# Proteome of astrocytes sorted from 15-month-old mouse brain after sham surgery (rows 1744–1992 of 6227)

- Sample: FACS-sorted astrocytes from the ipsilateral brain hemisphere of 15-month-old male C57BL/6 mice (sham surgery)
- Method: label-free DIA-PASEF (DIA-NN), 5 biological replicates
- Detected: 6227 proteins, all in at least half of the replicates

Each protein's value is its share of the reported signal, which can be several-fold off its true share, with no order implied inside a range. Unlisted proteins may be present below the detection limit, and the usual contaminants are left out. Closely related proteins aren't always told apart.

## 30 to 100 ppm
(Lyso)-N-acylphosphatidylethanolamine lipase (Abhd4) [Q8VD66]; Acyl-CoA-binding domain-containing protein 5 (Acbd5) [Q5XG73]; Acyl-coenzyme A thioesterase 1 (Acot1) [O55137]; Long-chain-fatty-acid--CoA ligase 1 (Acsl1) [P41216]; Alpha-actinin-1 (Actn1) [Q7TPR4]; Mitochondrial inner membrane m-AAA protease component AFG3L2 (Afg3l2) [Q8JZQ2]; 1-acyl-sn-glycerol-3-phosphate acyltransferase epsilon (Agpat5) [Q9D1E8]; Aminoacyl tRNA synthase complex-interacting multifunctional protein 1 (Aimp1) [P31230]; Alpha-1,3/1,6-mannosyltransferase ALG2 (Alg2) [Q9DBE8]; Annexin A3 (Anxa3) [O35639]; DNA repair nuclease/redox regulator APEX1 (Apex1) [P28352]; Amyloid beta precursor like protein 2 (Aplp2) [Q06335]; MICOS complex subunit Mic27 (Apool) [Q78IK4]; Rho guanine nucleotide exchange factor 12 (Arhgef12) [Q8R4H2]; Armadillo repeat-containing protein 1 (Armc1) [Q9D7A8]; Arylsulfatase A (Arsa) [P50428].
Late secretory pathway protein AVL9 homolog (Avl9) [Q80U56]; BPTF-associated chromatin complex component 1 (Bacc1) [Q9DCT6]; BET1 homolog (Bet1) [O35623]; Biliverdin reductase A (Blvra) [Q9CY64]; Voltage-dependent calcium channel subunit alpha-2/delta-2 (Cacna2d2) [Q6PHS9]; Caveolae-associated protein 1 (Cavin1) [O54724]; Coiled-coil domain-containing protein 141 (Ccdc141) [E9Q8Q6]; PAT complex subunit CCDC47 (Ccdc47) [Q9D024]; T-complex protein 1 subunit zeta-2 (Cct6b) [Q61390]; Leukocyte surface antigen CD47 (Cd47) [Q61735]; CD9 antigen (Cd9) [P40240]; Hsp90 co-chaperone Cdc37 (Cdc37) [Q61081]; Cyclin-dependent kinase 5 (Cdk5) [P49615]; Cyclin-dependent kinase inhibitor 1B (Cdkn1b) [P46414]; Chromodomain-helicase-DNA-binding protein 4 (Chd4) [Q6PDQ2]; Chloride channel protein 2 (Clcn2) [Q9R0A1].
Carboxymethylenebutenolidase homolog (Cmbl) [Q8R1G2]; CKLF-like MARVEL transmembrane domain-containing protein 5 (Cmtm5) [Q9D6G9]; Cytochrome c oxidase assembly factor 7 (Coa7) [Q921H9]; Catechol O-methyltransferase (Comt) [O88587]; Coatomer subunit beta (Copb1) [Q9JIF7]; Coatomer subunit gamma-1 (Copg1) [Q9QZE5]; Carboxypeptidase A4 (Cpa4) [Q6P8K8]; Cleavage and polyadenylation specificity factor subunit 2 (Cpsf2) [O35218]; Exportin-2 (Cse1l) [Q9ERK4]; Casein kinase II subunit alpha' (Csnk2a2) [O54833]; Catenin alpha-1 (Ctnna1) [P26231]; Catenin beta-1 (Ctnnb1) [Q02248]; Cathepsin F (Ctsf) [Q9R013]; Dynactin subunit 4 (Dctn4) [Q8CBY8]; DET1- and DDB1-associated protein 1 (Dda1) [Q9D9Z5]; D-glutamate cyclase, mitochondrial (Dglucy) [Q8BH86].
DnaJ homolog subfamily A member 4 (Dnaja4) [Q9JMC3]; Dolichol-phosphate mannosyltransferase subunit 1 (Dpm1) [O70152]; D-aminoacyl-tRNA deacylase 1 (Dtd1) [Q9DD18]; Cytoplasmic dynein 1 intermediate chain 2 (Dync1i2) [O88487]; Dynein light chain roadblock-type 2 (Dynlrb2) [Q9DAJ5]; Early endosome antigen 1 (Eea1) [Q8BL66]; Eukaryotic translation elongation factor 1 epsilon-1 (Eef1e1) [Q9D1M4]; Eukaryotic translation initiation factor 1A, X-chromosomal (Eif1ax) [Q8BMJ3]; Eukaryotic translation initiation factor 3 subunit E (Eif3e) [P60229]; Eukaryotic translation initiation factor 3 subunit G (Eif3g) [Q9Z1D1]; Eukaryotic translation initiation factor 6 (Eif6) [O55135]; ELAV-like protein 3 (Elavl3) [Q60900]; ELAV-like protein 4 (Elavl4) [Q61701]; Engulfment and cell motility protein 2 (Elmo2) [Q8BHL5]; Enolase-phosphatase E1 (Enoph1) [Q8BGB7]; EGF domain-specific O-linked N-acetylglucosamine transferase (Eogt) [Q8BYW9].
Epsin-2 (Epn2) [Q8CHU3]; ERI1 exoribonuclease 3 (Eri3) [Q8C460]; Adrenodoxin, mitochondrial (Fdx1) [P46656]; Bis(5'-adenosyl)-triphosphatase (Fhit) [O89106]; Peptidyl-prolyl cis-trans isomerase FKBP10 (Fkbp10) [Q61576]; Peptidyl-prolyl cis-trans isomerase FKBP8 (Fkbp8) [O35465]; Peptidyl-prolyl cis-trans isomerase FKBP9 (Fkbp9) [Q9Z247]; Flotillin-1 (Flot1) [O08917]; Formin-like protein 2 (Fmnl2) [A2APV2]; Flavin-containing monooxygenase 1 (Fmo1) [P50285]; Formin-binding protein 1 (Fnbp1) [Q80TY0]; Glutamate carboxypeptidase 2 (Folh1) [O35409]; RNA-binding protein FXR1 (Fxr1) [Q61584]; Large ribosomal subunit protein mL64 (Gadd45gip1) [Q9CR59]; Glutamine amidotransferase-like class 1 domain-containing protein 1 (Gatd1) [Q8BFQ8]; Guanine deaminase (Gda) [Q9R111].
Gamma-glutamylaminecyclotransferase (Ggact) [Q923B0]; Predicted gene, 19935 (Gm19935) [A0A1B0GSF9]; Glucosamine-6-phosphate deaminase 1 (Gnpda1) [O88958]; Glucosamine-6-phosphate deaminase 2 (Gnpda2) [Q9CRC9]; N-acetylglucosamine-6-sulfatase (Gns) [Q8BFR4]; Protein GPR107 (Gpr107) [Q8BUV8]; Eukaryotic peptide chain release factor GTP-binding subunit ERF3A (Gspt1) [Q8R050]; Glutathione S-transferase theta-3 (Gstt3) [Q99L20]; General transcription factor IIIC, polypeptide 3 (Gtf3c3) [Q3TMP1]; Hepatoma-derived growth factor-related protein 2 (Hdgfl2) [Q3UMU9]; Huntingtin-interacting protein 1 (Hip1) [Q8VD75]; Hexokinase HKDC1 (Hkdc1) [Q91W97]; Serine protease HTRA1 (Htra1) [Q9R118]; Importin-5 (Ipo5) [Q8BKC5]; Inositol 1,4,5-trisphosphate-gated calcium channel ITPR2 (Itpr2) [Q9Z329]; Janus kinase and microtubule-interacting protein 1 (Jakmip1) [Q8BVL9].
Junctional adhesion molecule C (Jam3) [Q9D8B7]; Kinesin-like protein KIF1A (Kif1a) [P33173]; Laminin subunit alpha-2 (Lama2) [Q60675]; Ragulator complex protein LAMTOR2 (Lamtor2) [Q9JHS3]; Ragulator complex protein LAMTOR3 (Lamtor3) [O88653]; LanC-like protein 2 (Lancl2) [Q9JJK2]; Leucine-rich repeat-containing protein 47 (Lrrc47) [Q505F5]; Volume-regulated anion channel subunit LRRC8A (Lrrc8a) [Q80WG5]; Limbic system-associated membrane protein (Lsamp) [Q8BLK3]; Acyl-protein thioesterase 2 (Lypla2) [Q9WTL7]; Mitotic spindle assembly checkpoint protein MAD1 (Mad1l1) [Q9WTX8]; Dolichyl-diphosphooligosaccharide--protein glycosyltransferase subunit MAGT1 (Magt1) [Q9CQY5]; m-AAA protease-interacting protein 1, mitochondrial (Maip1) [Q8BHE8]; Microtubule-associated protein 1B (Map1b) [P14873]; Malignant T-cell-amplified sequence 1 (Mcts1) [Q9DB27]; LRP chaperone MESD (Mesd) [Q9ERE7].
Methyltransferase-like 26 (Mettl26) [Q9DCS2]; Ubiquitin carboxyl-terminal hydrolase MINDY-1 (Mindy1) [Q76LS9]; Misshapen-like kinase 1 (Mink1) [Q9JM52]; Motile sperm domain-containing protein 1 (Mospd1) [Q8VEL0]; Small ribosomal subunit protein uS11m (Mrps11) [Q9DCA2]; Small ribosomal subunit protein bS1m (Mrps28) [Q9CY16]; Protein LYRIC (Mtdh) [Q80WJ7]; Mitochondrial transcription rescue factor 1 (Mtres1) [Q9CQF4]; NEDD8-activating enzyme E1 regulatory subunit (Nae1) [Q8VBW6]; Asparagine--tRNA ligase, cytoplasmic (Nars1) [Q8BP47]; Nck-associated protein 1 (Nckap1) [P28660]; Nuclear factor 1 B-type (Nfib) [P97863]; Deaminated glutathione amidase (Nit1) [Q8VDK1]; NLR family member X1 (Nlrx1) [Q3TL44]; NPC intracellular cholesterol transporter 1 (Npc1) [O35604]; NPC intracellular cholesterol transporter 2 (Npc2) [Q9Z0J0].
Nuclear protein localization protein 4 homolog (Nploc4) [P60670]; NudC domain-containing protein 2 (Nudcd2) [Q9CQ48]; ADP-ribose pyrophosphatase, mitochondrial (Nudt9) [Q8BVU5]; Nuclear pore complex protein Nup107 (Nup107) [Q8BH74]; Nuclear pore complex protein Nup155 (Nup155) [Q99P88]; Nuclear pore complex protein Nup98-Nup96 (Nup98) [Q6PFD9]; UDP-N-acetylglucosamine--peptide N-acetylglucosaminyltransferase 110 kDa subunit (Ogt) [Q8CGY8]; Oligosaccharyltransferase complex subunit OSTC (Ostc) [Q78XF5]; Deubiquitinase OTUD6B (Otud6b) [Q8K2H2]; Protein-arginine deiminase type-2 (Padi2) [Q08642]; Polyadenylate-binding protein-interacting protein 1 (Paip1) [Q8VE62]; Serine/threonine-protein kinase PAK 1 (Pak1) [O88643]; Pterin-4-alpha-carbinolamine dehydratase 2 (Pcbd2) [Q9CZL5]; PC-esterase domain-containing protein 1B (Pced1b) [Q8BGX1]; Phosphoenolpyruvate carboxykinase [GTP], mitochondrial (Pck2) [Q8BH04]; PEX5-related protein (Pex5l) [Q8C437].
Phosphoribosylformylglycinamidine synthase (Pfas) [Q5SUR0]; ATP-dependent 6-phosphofructokinase, liver type (Pfkl) [P12382]; Phosphorylase b kinase regulatory subunit alpha, skeletal muscle isoform (Phka1) [P18826]; Phosphatidylinositol 5-phosphate 4-kinase type-2 beta (Pip4k2b) [Q80XI4]; Pinin (Pnn) [O35691]; Polyribonucleotide nucleotidyltransferase 1, mitochondrial (Pnpt1) [Q8K1R3]; GDP-fucose protein O-fucosyltransferase 2 (Pofut2) [Q8VHI3]; Polymerase delta-interacting protein 2 (Poldip2) [Q91VA6]; DNA-directed RNA polymerases I, II, and III subunit RPABC5 (Polr2l) [P62876]; Protein phosphatase 1B (Ppm1b) [P36993]; Protein phosphatase 1 regulatory subunit 3G (Ppp1r3g) [Q9CW07]; Neurabin-2 (Ppp1r9b) [Q6R891]; Protein phosphatase PTC7 homolog (Pptc7) [Q6NVE9]; Polyglutamine-binding protein 1 (Pqbp1) [Q91VJ5]; Guanine nucleotide-exchange factor SEC12 (Preb) [Q9WUQ2]; 26S proteasome non-ATPase regulatory subunit 12 (Psmd12) [Q9D8W5].
26S proteasome non-ATPase regulatory subunit 3 (Psmd3) [P14685]; Proteasome activator complex subunit 2 (Psme2) [P97372]; Protein prenyltransferase alpha subunit repeat containing 1 (Ptar1) [A0A494B9V8]; Protein tyrosine phosphatase type IVA 1 (Ptp4a1) [Q63739]; Phosphatidylglycerophosphatase and protein-tyrosine phosphatase 1 (Ptpmt1) [Q66GT5]; Pyrroline-5-carboxylate reductase 2 (Pycr2) [Q922Q4]; Glutamine--tRNA ligase (Qars1) [Q8BML9]; Ras-related protein Rab-21 (Rab21) [P35282]; Ras-related protein Rab-33B (Rab33b) [O35963]; Ras-related protein Rab-6B (Rab6b) [P61294]; Rap1 GTPase-GDP dissociation stimulator 1 (Rap1gds1) [E9Q912]; Arginine--tRNA ligase, cytoplasmic (Rars1) [Q9D0I9]; Retinol dehydrogenase 11 (Rdh11) [Q9QYF1]; GTP-binding protein Rheb (Rheb) [Q921J2]; Rho-related GTP-binding protein RhoG (Rhog) [P84096]; Regulator of microtubule dynamics protein 3 (Rmdn3) [Q3UJU9].
Aminopeptidase B (Rnpep) [Q8VCT3]; RNA-binding protein with serine-rich domain 1 (Rnps1) [Q99M28]; Reactive oxygen species modulator 1 (Romo1) [P60603]; Large ribosomal subunit protein uL13 (Rpl13a) [P19253]; Large ribosomal subunit protein uL22 (Rpl17) [Q9CPR4]; Large ribosomal subunit protein uL4 (Rpl4) [Q9D8E6]; Small ribosomal subunit protein uS5 (Rps2) [P25444]; Small ribosomal subunit protein uS12 (Rps23) [P62267]; Small ribosomal subunit protein uS7 (Rps5) [P97461]; Small ribosomal subunit protein eS7 (Rps7) [P62082]; Ras-related GTP-binding protein C (Rragc) [Q99K70]; Radial spoke head protein 9 homolog (Rsph9) [Q9D9V4]; Reticulon-1 (Rtn1) [Q8K0T0]; SUMO-activating enzyme subunit 1 (Sae1) [Q9R1T2]; Scaffold attachment factor B1 (Safb) [D3YXK2]; Secretory carrier-associated membrane protein 5 (Scamp5) [Q9JKD3].
Secretogranin-2 (Scg2) [Q03517]; Syndecan-4 (Sdc4) [O35988]; Succinate dehydrogenase assembly factor 2, mitochondrial (Sdhaf2) [Q8C6I2]; Succinate dehydrogenase assembly factor 4, mitochondrial (Sdhaf4) [Q8BTE0]; Succinate dehydrogenase cytochrome b560 subunit, mitochondrial (Sdhc) [Q9CZB0]; Thioredoxin reductase-like selenoprotein T (Selenot) [P62342]; Histone-lysine N-methyltransferase SETD7 (Setd7) [Q8VHL1]; Endophilin-B2 (Sh3glb2) [Q8R3V5]; Paired amphipathic helix protein Sin3a (Sin3a) [Q60520]; Solute carrier family 12 member 9 (Slc12a9) [Q99MR3]; Adenosine 3'-phospho 5'-phosphosulfate transporter 1 (Slc35b2) [Q91ZN5]; SWI/SNF-related matrix-associated actin-dependent regulator of chromatin subfamily E member 1 (Smarce1) [O54941]; Synaptosomal-associated protein 29 (Snap29) [Q9ERB0]; Small nuclear ribonucleoprotein Sm D1 (Snrpd1) [P62315]; SNW domain-containing protein 1 (Snw1) [Q9CSN1]; Sorting nexin-12 (Snx12) [O70493].
Sorting nexin-2 (Snx2) [Q9CWK8]; C-Jun-amino-terminal kinase-interacting protein 4 (Spag9) [Q58A65]; Signal recognition particle 9 kDa protein (Srp9) [P49962]; Serine/arginine-rich splicing factor 10 (Srsf10) [Q9R0U0]; Signal transducing adapter molecule 1 (Stam) [P70297]; Syntaxin-binding protein 6 (Stxbp6) [Q8R3T5]; Protein SGT1 homolog (Sugt1) [Q9CX34]; SUN domain-containing protein 2 (Sun2) [Q8BJS4]; Synaptic vesicle glycoprotein 2A (Sv2a) [Q9JIS5]; DNA repair protein SWI5 homolog (Swi5) [Q8K3D3]; Synaptotagmin-1 (Syt1) [P46096]; Tax1-binding protein 3 (Tax1bp3) [Q9DBG9]; THO complex subunit 1 (Thoc1) [Q8R3N6]; THO complex subunit 6 homolog (Thoc6) [Q5U4D9]; Mitochondrial import inner membrane translocase subunit Tim21 (Timm21) [Q8CCM6]; Tight junction protein 1 (Tjp1) [P39447].
Thymidine kinase 2, mitochondrial (Tk2) [Q9R088]; Calcium load-activated calcium channel (Tmco1) [Q921L3]; Transmembrane protein 205 (Tmem205) [Q91XE8]; Transmembrane protein 229A (Tmem229a) [B9EJI9]; Thioredoxin-related transmembrane protein 1 (Tmx1) [Q8VBT0]; DNA topoisomerase 1 (Top1) [Q04750]; Thiopurine S-methyltransferase (Tpmt) [O55060]; CCA tRNA nucleotidyltransferase 1, mitochondrial (Trnt1) [Q8K1J6]; Tetraspanin-7 (Tspan7) [Q62283]; Tetratricopeptide repeat protein 1 (Ttc1) [Q91Z38]; Tetratricopeptide repeat protein 38 (Ttc38) [A3KMP2]; Protein tweety homolog 3 (Ttyh3) [Q6P5F7]; UDP-N-acetylhexosamine pyrophosphorylase-like protein 1 (Uap1l1) [Q3TW96]; SUMO-activating enzyme subunit 2 (Uba2) [Q9Z1F9]; NEDD8-conjugating enzyme Ubc12 (Ube2m) [P61082]; Ubiquitin carboxyl-terminal hydrolase isozyme L3 (Uchl3) [Q9JKB1].
Uridine-cytidine kinase 1 (Uck1) [P52623]; Ubiquitin-fold modifier-conjugating enzyme 1 (Ufc1) [Q9CR09]; Valine--tRNA ligase (Vars1) [Q9Z1Q9]; Deubiquitinating protein VCPIP1 (Vcpip1) [Q8CDG3]; Vacuolar protein sorting-associated protein 45 (Vps45) [P97390]; Serine/threonine-protein kinase VRK3 (Vrk3) [Q8K3G5]; von Willebrand factor A domain-containing protein 8 (Vwa8) [Q8CC88]; Exportin-1 (Xpo1) [Q6P5F9]; Tyrosine--tRNA ligase, cytoplasmic (Yars1) [Q91WQ3].